== Human KM155C25 myoblasts after 72 h in differentiation medium compared with proliferating myoblasts (rows 1–435 of 2612) ==

KM155C25 is an immortalized human skeletal muscle satellite-cell line. Proliferating myoblasts grown in serum-rich medium were compared with cells 72 h after a switch to serum-free, insulin-containing differentiation medium. By this time, cultures of this kind are forming myotubes.

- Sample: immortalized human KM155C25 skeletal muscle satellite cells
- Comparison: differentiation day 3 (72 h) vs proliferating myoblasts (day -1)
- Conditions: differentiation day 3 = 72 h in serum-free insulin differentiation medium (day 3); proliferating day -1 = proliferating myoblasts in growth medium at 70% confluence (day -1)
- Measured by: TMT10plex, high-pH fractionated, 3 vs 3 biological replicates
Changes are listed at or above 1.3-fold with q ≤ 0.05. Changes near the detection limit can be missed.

Of 6465 proteins tested, 1346 were higher and 1266 lower in “differentiation day 3” than in “proliferating day -1”.

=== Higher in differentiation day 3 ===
gene	name	factor	replicates_agreeing
TNNC1	Troponin C, slow skeletal and cardiac muscles	16×	3/3
TMEM38A	Trimeric intracellular cation channel type A	12×	3/3
TNNT3	Troponin T, fast skeletal muscle	10×	3/3
PGAM2	Phosphoglycerate mutase 2	10×	3/3
GPM6B	Neuronal membrane glycoprotein M6-b	9.6×	3/3
MYH8	Myosin-8	8.3×	3/3
SMYD1	Histone-lysine N-methyltransferase SMYD1	8.3×	3/3
MYL6B	Myosin light chain 6B	8.2×	3/3
MYH2	Myosin-2	8.1×	3/3
ARPP21	cAMP-regulated phosphoprotein 21	8.1×	3/3
TNNC2	Troponin C, skeletal muscle	7.9×	3/3
TNNI1	Troponin I, slow skeletal muscle	7.9×	3/3
CKM	Creatine kinase M-type	7.3×	3/3
ENO3	Beta-enolase	6.9×	3/3
CAVIN4	Caveolae-associated protein 4	6.8×	3/3
FABP3	Fatty acid-binding protein, heart	6.5×	3/3
TTN	Titin	6.5×	3/3
TNNT2	Troponin T, cardiac muscle	6.5×	3/3
DCLK1	Serine/threonine-protein kinase DCLK1	6.2×	3/3
CKB	Creatine kinase B-type	6.2×	3/3
CACNG1	Voltage-dependent calcium channel gamma-1 subunit	6.2×	3/3
TMOD1	Tropomodulin-1	6.1×	3/3
UNC45B	Protein unc-45 homolog B	6.1×	3/3
KLHL40	Kelch-like protein 40	6×	3/3
MYL4	Myosin light chain 4	5.7×	3/3
CASQ2	Calsequestrin-2	5.7×	3/3
HRC	Sarcoplasmic reticulum histidine-rich calcium-binding protein	5.6×	3/3
MYH3	Myosin-3	5.5×	3/3
AIF1L	Allograft inflammatory factor 1-like	5.5×	3/3
NACA	Nascent polypeptide-associated complex subunit alpha, muscle-specific form	5.4×	3/3
LMOD3	Leiomodin-3	5.4×	3/3
TNNI2	Troponin I, fast skeletal muscle	5.1×	3/3
SCD	Stearoyl-CoA desaturase	5.1×	3/3
APOBEC2	C->U-editing enzyme APOBEC-2	5.1×	3/3
APOE	Apolipoprotein E	5.1×	3/3
SYNPO2L	Synaptopodin 2-like protein	4.9×	3/3
RYR1	Ryanodine receptor 1	4.9×	3/3
MYL11	Myosin regulatory light chain 11	4.9×	3/3
SGCG	Gamma-sarcoglycan	4.8×	3/3
F13A1	Coagulation factor XIII A chain	4.7×	3/3
STAC3	SH3 and cysteine-rich domain-containing protein 3	4.5×	3/3
XIRP1	Xin actin-binding repeat-containing protein 1	4.5×	3/3
SH3BGR	SH3 domain-binding glutamic acid-rich protein	4.4×	3/3
ATP2A1	Sarcoplasmic/endoplasmic reticulum calcium ATPase 1	4.4×	3/3
LAMA4	Laminin subunit alpha-4	4.4×	3/3
BCAM	Basal cell adhesion molecule	4.4×	3/3
MYBPH	Myosin-binding protein H	4.3×	3/3
SHD	SH2 domain-containing adapter protein D	4.3×	3/3
CRYAB	Alpha-crystallin B chain	4.3×	3/3
FILIP1	Filamin-A-interacting protein 1	4.2×	3/3
CACNB1	Voltage-dependent L-type calcium channel subunit beta-1	4.2×	3/3
SRPK3	SRSF protein kinase 3	4.2×	3/3
SIRT2	NAD-dependent protein deacetylase sirtuin-2	4.2×	3/3
ITGB1BP2	Integrin beta-1-binding protein 2	4.1×	3/3
SMPX	Small muscular protein	4.1×	3/3
TNNT1	Troponin T, slow skeletal muscle	4.1×	3/3
RASSF4	Ras association domain-containing protein 4	4.1×	3/3
HSPB3	Heat shock protein beta-3	4×	3/3
MYH7	Myosin-7	4×	3/3
XIRP2	Xin actin-binding repeat-containing protein 2	3.9×	3/3
LDB3	LIM domain-binding protein 3	3.9×	3/3
KLHL41	Kelch-like protein 41	3.9×	3/3
NDRG2	Protein NDRG2	3.8×	3/3
PDE2A	cGMP-dependent 3',5'-cyclic phosphodiesterase	3.8×	3/3
TPD52	Tumor protein D52	3.8×	3/3
NEB	Nebulin	3.8×	3/3
EEF1A2	Elongation factor 1-alpha 2	3.8×	3/3
GPC4	Glypican-4	3.7×	3/3
LMOD2	Leiomodin-2	3.7×	3/3
OLFML2A	Olfactomedin-like protein 2A	3.7×	3/3
TXLNB	Beta-taxilin	3.6×	3/3
PPM1E	Protein phosphatase 1E	3.6×	3/3
GPNMB	Transmembrane glycoprotein NMB	3.6×	3/3
OBSL1	Obscurin-like protein 1	3.5×	3/3
AFAP1L1	Actin filament-associated protein 1-like 1	3.5×	3/3
SNTB1	Beta-1-syntrophin	3.5×	3/3
REEP1	Receptor expression-enhancing protein 1	3.5×	3/3
HSPB2	Heat shock protein beta-2	3.4×	3/3
MEF2C	Myocyte-specific enhancer factor 2C	3.4×	3/3
RTN4	Reticulon-4	3.4×	3/3
MYMX	Protein myomixer	3.3×	3/3
SYNPO2	Synaptopodin-2	3.3×	3/3
PPL	Periplakin	3.3×	3/3
GMPR	GMP reductase 1	3.3×	3/3
PDZRN3	E3 ubiquitin-protein ligase PDZRN3	3.3×	3/3
ANKRD1	Ankyrin repeat domain-containing protein 1	3.2×	3/3
PREPL	Prolyl endopeptidase-like	3.2×	3/3
CAND2	Cullin-associated NEDD8-dissociated protein 2	3.2×	3/3
CASP9	Caspase-9	3.2×	3/3
MYOT	Myotilin	3.2×	3/3
MYBPC2	Myosin-binding protein C, fast-type	3.2×	3/3
TRIM54	Tripartite motif-containing protein 54	3.2×	3/3
PPM1H	Protein phosphatase 1H	3.2×	3/3
C1orf198	Uncharacterized protein C1orf198	3.2×	3/3
PADI2	Protein-arginine deiminase type-2	3.1×	3/3
MYL1	Myosin light chain 1/3, skeletal muscle isoform	3.1×	3/3
PPP1R12B	Protein phosphatase 1 regulatory subunit 12B	3.1×	3/3
OBSCN	Obscurin	3.1×	3/3
MYL5	Myosin light chain 5	3.1×	3/3
CDKN1C	Cyclin-dependent kinase inhibitor 1C	3.1×	3/3
MYOM2	Myomesin-2	3.1×	3/3
MAPRE3	Microtubule-associated protein RP/EB family member 3	3×	3/3
TPM1	Tropomyosin alpha-1 chain	3×	3/3
DMD	Dystrophin	3×	3/3
CASZ1	Zinc finger protein castor homolog 1	3×	3/3
SHF	SH2 domain-containing adapter protein F	2.9×	3/3
MACROD1	ADP-ribose glycohydrolase MACROD1	2.9×	3/3
RDH5	Retinol dehydrogenase 5	2.9×	3/3
CEP68	Centrosomal protein of 68 kDa	2.9×	3/3
TMEM38B	Trimeric intracellular cation channel type B	2.9×	3/3
ALDH1B1	Aldehyde dehydrogenase X, mitochondrial	2.9×	3/3
DTNA	Dystrobrevin alpha	2.9×	3/3
ARHGEF37	Rho guanine nucleotide exchange factor 37	2.9×	3/3
CCDC141	Coiled-coil domain-containing protein 141	2.8×	3/3
CORO6	Coronin-6	2.8×	3/3
ASAH1	Acid ceramidase	2.8×	3/3
LAD1	Ladinin-1	2.8×	3/3
MCAM	Cell surface glycoprotein MUC18	2.8×	3/3
ABLIM1	Actin-binding LIM protein 1	2.8×	3/3
IFIT2	Interferon-induced protein with tetratricopeptide repeats 2	2.8×	3/3
TPM2	Tropomyosin beta chain	2.8×	3/3
DAG1	Dystroglycan 1	2.8×	3/3
ZNF556	Zinc finger protein 556	2.7×	3/3
BIN1	Myc box-dependent-interacting protein 1	2.7×	3/3
JAG1	Protein jagged-1	2.7×	3/3
PPFIA4	Liprin-alpha-4	2.7×	3/3
MAPK8IP3	C-Jun-amino-terminal kinase-interacting protein 3	2.7×	3/3
VWA5A	von Willebrand factor A domain-containing protein 5A	2.7×	3/3
FRY	Protein furry homolog	2.7×	3/3
MYO18B	Unconventional myosin-XVIIIb	2.6×	3/3
MRAS	Ras-related protein M-Ras	2.6×	3/3
CAP2	Adenylyl cyclase-associated protein 2	2.6×	3/3
PACS2	Phosphofurin acidic cluster sorting protein 2	2.6×	3/3
SLC12A7	Solute carrier family 12 member 7	2.6×	3/3
ADAMTS5	A disintegrin and metalloproteinase with thrombospondin motifs 5	2.6×	3/3
GYS1	Glycogen [starch] synthase, muscle	2.6×	3/3
SRF	Serum response factor	2.6×	3/3
AGRN	Agrin	2.6×	3/3
SETD7	Histone-lysine N-methyltransferase SETD7	2.6×	3/3
TPPP3	Tubulin polymerization-promoting protein family member 3	2.6×	3/3
HSPB8	Heat shock protein beta-8	2.6×	3/3
STYXL2	Serine/threonine/tyrosine-interacting-like protein 2	2.6×	3/3
PARP9	Protein mono-ADP-ribosyltransferase PARP9	2.6×	3/3
DUSP28	Dual specificity phosphatase 28	2.6×	3/3
ITM2C	Integral membrane protein 2C	2.6×	3/3
REEP6	Receptor expression-enhancing protein 6	2.6×	3/3
COL3A1	Collagen alpha-1(III) chain	2.5×	3/3
TPM3	Tropomyosin alpha-3 chain	2.5×	3/3
PVR	Poliovirus receptor	2.5×	3/3
ASAP3	Arf-GAP with SH3 domain, ANK repeat and PH domain-containing protein 3	2.5×	3/3
AIG1	Androgen-induced gene 1 protein	2.5×	3/3
AKAP7	A-kinase anchor protein 7 isoform gamma	2.5×	3/3
SYNGR2	Synaptogyrin-2	2.5×	3/3
SLC1A4	Neutral amino acid transporter A	2.5×	3/3
COL6A1	Collagen alpha-1(VI) chain	2.5×	3/3
CDKN1B	Cyclin-dependent kinase inhibitor 1B	2.5×	3/3
TARS3	Threonine--tRNA ligase 2, cytoplasmic	2.5×	3/3
ARVCF	Splicing regulator ARVCF	2.5×	3/3
ALPK3	Alpha-protein kinase 3	2.5×	3/3
JPH2	Junctophilin-2	2.5×	3/3
CYRIB	CYFIP-related Rac1 interactor B	2.5×	3/3
SYNC	Syncoilin	2.5×	3/3
CORO7	Coronin-7	2.5×	3/3
CRIP1	Cysteine-rich protein 1	2.5×	3/3
NEURL2	Neuralized-like protein 2	2.5×	3/3
ARHGAP6	Rho GTPase-activating protein 6	2.4×	3/3
DGAT1	Diacylglycerol O-acyltransferase 1	2.4×	3/3
AGPAT5	1-acyl-sn-glycerol-3-phosphate acyltransferase epsilon	2.4×	3/3
PHLDA3	Pleckstrin homology-like domain family A member 3	2.4×	3/3
FITM1	Fat storage-inducing transmembrane protein 1	2.4×	3/3
DMPK	Myotonin-protein kinase	2.4×	3/3
MTHFR	Methylenetetrahydrofolate reductase (NADPH)	2.4×	3/3
CYB5R1	NADH-cytochrome b5 reductase 1	2.4×	3/3
MYOM1	Myomesin-1	2.4×	3/3
ISG15	Ubiquitin-like protein ISG15	2.4×	3/3
PROB1	Proline-rich basic protein 1	2.4×	3/3
HMGCS1	Hydroxymethylglutaryl-CoA synthase, cytoplasmic	2.4×	3/3
SLC12A2	Solute carrier family 12 member 2	2.4×	3/3
SORBS1	Sorbin and SH3 domain-containing protein 1	2.4×	3/3
AK1	Adenylate kinase isoenzyme 1	2.4×	3/3
CAMK2B	Calcium/calmodulin-dependent protein kinase type II subunit beta	2.4×	3/3
PBXIP1	Pre-B-cell leukemia transcription factor-interacting protein 1	2.3×	3/3
FADS2	Acyl-CoA 6-desaturase	2.3×	3/3
NUDT14	Uridine diphosphate glucose pyrophosphatase NUDT14	2.3×	3/3
NCAM1	Neural cell adhesion molecule 1	2.3×	3/3
PLXNB1	Plexin-B1	2.3×	3/3
EHBP1L1	EH domain-binding protein 1-like protein 1	2.3×	3/3
SERPINF1	Pigment epithelium-derived factor	2.3×	3/3
INPP4B	Inositol polyphosphate 4-phosphatase type II	2.3×	3/3
TNFAIP2	Tumor necrosis factor alpha-induced protein 2	2.3×	3/3
PLCD4	1-phosphatidylinositol 4,5-bisphosphate phosphodiesterase delta-4	2.3×	3/3
TOM1	Target of Myb1 membrane trafficking protein	2.3×	3/3
FAM20B	Glycosaminoglycan xylosylkinase	2.3×	3/3
TP53I11	Tumor protein p53-inducible protein 11	2.3×	3/3
ANK2	Ankyrin-2	2.3×	3/3
DAAM1	Disheveled-associated activator of morphogenesis 1	2.3×	3/3
GAS1	Growth arrest-specific protein 1	2.3×	3/3
IDH2	Isocitrate dehydrogenase [NADP], mitochondrial	2.3×	3/3
INPPL1	Phosphatidylinositol 3,4,5-trisphosphate 5-phosphatase 2	2.3×	3/3
PRICKLE1	Prickle-like protein 1	2.3×	3/3
PRUNE2	Protein prune homolog 2	2.3×	3/3
H1-0	Histone H1.0	2.3×	3/3
SYNPO	Synaptopodin	2.3×	3/3
HMGN5	High mobility group nucleosome-binding domain-containing protein 5	2.2×	3/3
TRIM72	Tripartite motif-containing protein 72	2.2×	3/3
ALDH6A1	Methylmalonate-semialdehyde/malonate-semialdehyde dehydrogenase [acylating], mitochondrial	2.2×	3/3
ASTN2	Astrotactin-2	2.2×	3/3
RAPGEF1	Rap guanine nucleotide exchange factor 1	2.2×	3/3
COQ8A	Atypical kinase COQ8A, mitochondrial	2.2×	3/3
MYH7B	Myosin-7B	2.2×	3/3
RSC1A1	Regulatory solute carrier protein family 1 member 1	2.2×	3/3
PDLIM3	PDZ and LIM domain protein 3	2.2×	3/3
NUAK1	NUAK family SNF1-like kinase 1	2.2×	3/3
TRIM9	E3 ubiquitin-protein ligase TRIM9	2.2×	3/3
GPC1	Glypican-1	2.2×	3/3
BGLAP	Osteocalcin	2.2×	3/3
SLC29A1	Equilibrative nucleoside transporter 1	2.2×	3/3
TPCN1	Two pore channel protein 1	2.2×	3/3

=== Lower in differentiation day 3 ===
gene_name	name	factor	replicates_agreeing
UBE2C	Ubiquitin-conjugating enzyme E2 C	9.4×	3/3
SERPINE1	Plasminogen activator inhibitor 1	6.5×	3/3
RRM2	Ribonucleoside-diphosphate reductase subunit M2	6.3×	3/3
DHFR	Dihydrofolate reductase	6.2×	3/3
PBK	Lymphokine-activated killer T-cell-originated protein kinase	6.2×	3/3
SEMA7A	Semaphorin-7A	6.1×	3/3
CKAP2L	Cytoskeleton-associated protein 2-like	6×	3/3
PCLAF	PCNA-associated factor	5.8×	3/3
CKS1B	Cyclin-dependent kinases regulatory subunit 1	5.8×	3/3
MT1E	Metallothionein-1E	5.7×	3/3
BIRC5	Baculoviral IAP repeat-containing protein 5	5.5×	3/3
DLGAP5	Disks large-associated protein 5	5.1×	3/3
CDC20	Cell division cycle protein 20 homolog	4.9×	3/3
MKI67	Proliferation marker protein Ki-67	4.9×	3/3
TPX2	Targeting protein for Xklp2	4.9×	3/3
TOP2A	DNA topoisomerase 2-alpha	4.6×	3/3
SPAG5	Sperm-associated antigen 5	4.3×	3/3
KIF2C	Kinesin-like protein KIF2C	4.3×	3/3
TK1	Thymidine kinase, cytosolic	4.2×	3/3
TYMS	Thymidylate synthase	4.2×	3/3
MT2A	Metallothionein-2	4.2×	3/3
ANLN	Anillin	4.2×	3/3
CCND1	G1/S-specific cyclin-D1	4.1×	3/3
SHCBP1	SHC SH2 domain-binding protein 1	4×	3/3
NDC80	Kinetochore protein NDC80 homolog	4×	3/3
KIF4A	Chromosome-associated kinesin KIF4A	4×	3/3
TTK	Dual specificity protein kinase TTK	3.9×	3/3
FANCI	Fanconi anemia group I protein	3.9×	3/3
CDK1	Cyclin-dependent kinase 1	3.9×	3/3
CENPF	Centromere protein F	3.8×	3/3
CHAF1B	Chromatin assembly factor 1 subunit B	3.7×	3/3
TMBIM6	Bax inhibitor 1	3.6×	3/3
MT1F	Metallothionein-1F	3.6×	3/3
NUF2	Kinetochore protein Nuf2	3.6×	3/3
NPTX2	Neuronal pentraxin-2	3.5×	3/3
SGO2	Shugoshin 2	3.5×	3/3
CUTA	Protein CutA	3.5×	3/3
PTX3	Pentraxin-related protein PTX3	3.4×	3/3
GINS4	DNA replication complex GINS protein SLD5	3.4×	3/3
HAUS8	HAUS augmin-like complex subunit 8	3.4×	3/3
CCN1	CCN family member 1	3.4×	3/3
PLAU	Urokinase-type plasminogen activator	3.4×	3/3
MAN1A1	Mannosyl-oligosaccharide 1,2-alpha-mannosidase IA	3.3×	3/3
NSD2	Histone-lysine N-methyltransferase NSD2	3.3×	3/3
NUSAP1	Nucleolar and spindle-associated protein 1	3.3×	3/3
CDCA3	Cell division cycle-associated protein 3	3.3×	3/3
CCN2	CCN family member 2	3.3×	3/3
AURKB	Aurora kinase B	3.3×	3/3
UAP1	UDP-N-acetylhexosamine pyrophosphorylase	3.3×	3/3
KIF11	Kinesin-like protein KIF11	3.3×	3/3
SPC25	Kinetochore protein Spc25	3.2×	3/3
WDHD1	WD repeat and HMG-box DNA-binding protein 1	3.2×	3/3
TACC3	Transforming acidic coiled-coil-containing protein 3	3.2×	3/3
KNL1	Outer kinetochore KNL1 complex subunit KNL1	3.2×	3/3
PLK1	Serine/threonine-protein kinase PLK1	3.2×	3/3
KNSTRN	Small kinetochore-associated protein	3.2×	3/3
IRS2	Insulin receptor substrate 2	3.2×	3/3
DCBLD2	Discoidin, CUB and LCCL domain-containing protein 2	3.2×	3/3
KPNA2	Importin subunit alpha-1	3.2×	3/3
TPM4	Tropomyosin alpha-4 chain	3.2×	3/3
CEP55	Centrosomal protein of 55 kDa	3.2×	3/3
PRIM1	DNA primase small subunit	3.2×	3/3
GFPT2	Glutamine--fructose-6-phosphate aminotransferase [isomerizing] 2	3.1×	3/3
KIF20A	Kinesin-like protein KIF20A	3.1×	3/3
SPDL1	Protein Spindly	3.1×	3/3
INCENP	Inner centromere protein	3.1×	3/3
MIS18BP1	Mis18-binding protein 1	3×	3/3
NCAPG	Condensin complex subunit 3	3×	3/3
POLA2	DNA polymerase alpha subunit B	3×	3/3
TERT	Telomerase reverse transcriptase	3×	3/3
CIT	Citron Rho-interacting kinase	3×	3/3
SMC2	Structural maintenance of chromosomes protein 2	2.9×	3/3
RAB3B	Ras-related protein Rab-3B	2.9×	3/3
CIP2A	Protein CIP2A	2.9×	3/3
GREM1	Gremlin-1	2.9×	3/3
GLIPR1	Glioma pathogenesis-related protein 1	2.9×	3/3
IQGAP3	Ras GTPase-activating-like protein IQGAP3	2.9×	3/3
CRYBG1	Beta/gamma crystallin domain-containing protein 1	2.8×	3/3
PID1	PTB-containing, cubilin and LRP1-interacting protein	2.8×	3/3
LIG1	DNA ligase 1	2.8×	3/3
SELENOS	Selenoprotein S	2.8×	3/3
FOSL1	Fos-related antigen 1	2.8×	3/3
RACGAP1	Rac GTPase-activating protein 1	2.8×	3/3
BUB1B	Mitotic checkpoint serine/threonine-protein kinase BUB1 beta	2.8×	3/3
SLC20A1	Sodium-dependent phosphate transporter 1	2.8×	3/3
ZWINT	Outer kinetochore KNL1 complex subunit ZWINT	2.8×	3/3
SMC4	Structural maintenance of chromosomes protein 4	2.8×	3/3
SLBP	Histone RNA hairpin-binding protein	2.8×	3/3
CENPH	Centromere protein H	2.8×	3/3
CKAP2	Cytoskeleton-associated protein 2	2.8×	3/3
SPC24	Kinetochore protein Spc24	2.7×	3/3
DNAJB4	DnaJ homolog subfamily B member 4	2.7×	3/3
CCBE1	Collagen and calcium-binding EGF domain-containing protein 1	2.7×	3/3
SDC4	Syndecan-4	2.7×	3/3
CHAF1A	Chromatin assembly factor 1 subunit A	2.6×	3/3
NCAPH	Condensin complex subunit 2	2.6×	3/3
MCM3	DNA replication licensing factor MCM3	2.6×	3/3
OAT	Ornithine aminotransferase, mitochondrial	2.6×	3/3
PRC1	Protein regulator of cytokinesis 1	2.6×	3/3
MCM4	DNA replication licensing factor MCM4	2.6×	3/3
ADAM9	Disintegrin and metalloproteinase domain-containing protein 9	2.6×	3/3
KIF15	Kinesin-like protein KIF15	2.6×	3/3
MASTL	Serine/threonine-protein kinase greatwall	2.6×	3/3
NCAPD2	Condensin complex subunit 1	2.6×	3/3
CD59	CD59 glycoprotein	2.6×	3/3
JUN	Transcription factor Jun	2.6×	3/3
PPP2R1B	Serine/threonine-protein phosphatase 2A 65 kDa regulatory subunit A beta isoform	2.6×	3/3
SKA1	SKA complex subunit 1	2.6×	3/3
PLAT	Tissue-type plasminogen activator	2.5×	3/3
ZFP36L1	mRNA decay activator protein ZFP36L1	2.5×	3/3
PLOD2	Procollagen-lysine,2-oxoglutarate 5-dioxygenase 2	2.5×	3/3
DIAPH3	Protein diaphanous homolog 3	2.5×	3/3
KIF23	Kinesin-like protein KIF23	2.5×	3/3
MCM5	DNA replication licensing factor MCM5	2.5×	3/3
SKA3	Spindle and kinetochore-associated protein 3	2.5×	3/3
CASP8AP2	CASP8-associated protein 2	2.5×	3/3
APOBEC3B	DNA dC->dU-editing enzyme APOBEC-3B	2.5×	3/3
HGFAC	Hepatocyte growth factor activator serine protease	2.4×	3/3
HMMR	Hyaluronan mediated motility receptor	2.4×	3/3
SOAT1	Sterol O-acyltransferase 1	2.4×	3/3
PTTG1IP	Pituitary tumor-transforming gene 1 protein-interacting protein	2.4×	3/3
PLCB4	1-phosphatidylinositol 4,5-bisphosphate phosphodiesterase beta-4	2.4×	3/3
ECE1	Endothelin-converting enzyme 1	2.4×	3/3
FAM24B	Protein FAM24B	2.4×	3/3
PRIM2	DNA primase large subunit	2.4×	3/3
MYF5	Myogenic factor 5	2.4×	3/3
RPL35	Large ribosomal subunit protein uL29	2.4×	3/3
UHRF1	E3 ubiquitin-protein ligase UHRF1	2.4×	3/3
MCM7	DNA replication licensing factor MCM7	2.4×	3/3
RRM1	Ribonucleoside-diphosphate reductase large subunit	2.4×	3/3
FBLN1	Fibulin-1	2.4×	3/3
UBE2T	Ubiquitin-conjugating enzyme E2 T	2.4×	3/3
ARHGAP18	Rho GTPase-activating protein 18	2.4×	3/3
MCM6	DNA replication licensing factor MCM6	2.4×	3/3
MEA1	Male-enhanced antigen 1	2.3×	3/3
RPS16	Small ribosomal subunit protein uS9	2.3×	3/3
MICAL2	[F-actin]-monooxygenase MICAL2	2.3×	3/3
MELK	Maternal embryonic leucine zipper kinase	2.3×	3/3
ZDHHC13	Palmitoyltransferase ZDHHC13	2.3×	3/3
PFN1	Profilin-1	2.3×	3/3
TFPI	Tissue factor pathway inhibitor	2.3×	3/3
CETN3	Centrin-3	2.3×	3/3
FN1	Fibronectin	2.3×	3/3
DEPDC7	DEP domain-containing protein 7	2.3×	3/3
CYB5R3	NADH-cytochrome b5 reductase 3	2.3×	3/3
LRRFIP1	Leucine-rich repeat flightless-interacting protein 1	2.3×	3/3
DUT	Deoxyuridine 5'-triphosphate nucleotidohydrolase, mitochondrial	2.3×	3/3
SIPA1L3	Signal-induced proliferation-associated 1-like protein 3	2.3×	3/3
ARPC3	Actin-related protein 2/3 complex subunit 3	2.3×	3/3
PROSER2	Proline and serine-rich protein 2	2.3×	3/3
ERCC6L	DNA excision repair protein ERCC-6-like	2.3×	3/3
RPL37A	Large ribosomal subunit protein eL43	2.3×	3/3
BRCA1	Breast cancer type 1 susceptibility protein	2.3×	3/3
SPTLC3	Serine palmitoyltransferase 3	2.2×	3/3
HINT1	Adenosine 5'-monophosphoramidase HINT1	2.2×	3/3
FANCD2	Fanconi anemia group D2 protein	2.2×	3/3
AKAP12	A-kinase anchor protein 12	2.2×	3/3
RPL19	Large ribosomal subunit protein eL19	2.2×	3/3
ATAD2	ATPase family AAA domain-containing protein 2	2.2×	3/3
EZH2	Histone-lysine N-methyltransferase EZH2	2.2×	3/3
FHL2	Four and a half LIM domains protein 2	2.2×	3/3
POLD3	DNA polymerase delta subunit 3	2.2×	3/3
MCM2	DNA replication licensing factor MCM2	2.2×	3/3
FLNB	Filamin-B	2.2×	3/3
TUBA1C	Tubulin alpha-1C chain	2.2×	3/3
SIRPA	Tyrosine-protein phosphatase non-receptor type substrate 1	2.2×	3/3
BLM	RecQ-like DNA helicase BLM	2.2×	3/3
DNAJC1	DnaJ homolog subfamily C member 1	2.2×	3/3
EIF4H	Eukaryotic translation initiation factor 4H	2.2×	3/3
DNMT1	DNA (cytosine-5)-methyltransferase 1	2.2×	3/3
PSD3	PH and SEC7 domain-containing protein 3	2.2×	3/3
RPL13	Large ribosomal subunit protein eL13	2.1×	3/3
NOTCH2	Neurogenic locus notch homolog protein 2	2.1×	3/3
C3	Complement C3	2.1×	3/3
EMB	Embigin	2.1×	3/3
SLC7A2	Cationic amino acid transporter 2	2.1×	3/3
MAD2L1	Mitotic spindle assembly checkpoint protein MAD2A	2.1×	3/3
SLC1A5	Neutral amino acid transporter B(0)	2.1×	3/3
RPS17	Small ribosomal subunit protein eS17	2.1×	3/3
DNAJC9	DnaJ homolog subfamily C member 9	2.1×	3/3
PAPSS2	Bifunctional 3'-phosphoadenosine 5'-phosphosulfate synthase 2	2.1×	3/3
DAP	Death-associated protein 1	2.1×	3/3
ENG	Endoglin	2.1×	3/3
DPYD	Dihydropyrimidine dehydrogenase [NADP(+)]	2.1×	3/3
EIF5A	Eukaryotic translation initiation factor 5A-1	2.1×	3/3
FLT4	Vascular endothelial growth factor receptor 3	2.1×	3/3
PHLDA1	Pleckstrin homology-like domain family A member 1	2.1×	3/3
RPS19	Small ribosomal subunit protein eS19	2.1×	3/3
HMGN1	Non-histone chromosomal protein HMG-14	2.1×	3/3
CKS2	Cyclin-dependent kinases regulatory subunit 2	2.1×	3/3
RPL36A	Large ribosomal subunit protein eL42	2.1×	3/3
NRP2	Neuropilin-2	2.1×	3/3
SH3BP4	SH3 domain-binding protein 4	2.1×	3/3
ARHGAP29	Rho GTPase-activating protein 29	2.1×	3/3
TNFRSF10D	Tumor necrosis factor receptor superfamily member 10D	2.1×	3/3
NRP1	Neuropilin-1	2.1×	3/3
ELOVL1	Very long chain fatty acid elongase 1	2.1×	3/3
TEX30	Testis-expressed protein 30	2.1×	3/3
MLPH	Melanophilin	2.1×	3/3
UBR7	Putative E3 ubiquitin-protein ligase UBR7	2.1×	3/3
ATP13A2	Polyamine-transporting ATPase 13A2	2×	3/3
RGS10	Regulator of G-protein signaling 10	2×	3/3
ZNF185	Zinc finger protein 185	2×	3/3
TAGLN	Transgelin	2×	3/3
OSTF1	Osteoclast-stimulating factor 1	2×	3/3
SKP2	S-phase kinase-associated protein 2	2×	3/3
RPL38	Large ribosomal subunit protein eL38	2×	3/3
SV2A	Synaptic vesicle glycoprotein 2A	2×	3/3
SELENOK	Selenoprotein K	2×	3/3
NAA10	N-alpha-acetyltransferase 10	2×	3/3
HAT1	Histone acetyltransferase type B catalytic subunit	2×	3/3
LIX1L	LIX1-like protein	2×	3/3
SSR4	Translocon-associated protein subunit delta	2×	3/3
TLE1	Transducin-like enhancer protein 1	2×	3/3
RFLNA	Refilin-A	2×	3/3
NCAPG2	Condensin-2 complex subunit G2	2×	3/3
ANTXR1	Anthrax toxin receptor 1	2×	3/3

Rising proteins include embryonic and neonatal myosin heavy chains (MYH3, MYH8) and sarcoplasmic reticulum calcium-handling proteins (CASQ2, HRC, TMEM38A). They also include the muscle isoforms of energy-metabolism enzymes (CKM, ENO3, PGAM2) and the heart-type fatty acid-binding protein FABP3. Metallothioneins MT1E and MT2A fall alongside the mitotic proteins. This may partly reflect removal of dexamethasone, a known metallothionein inducer, from the medium.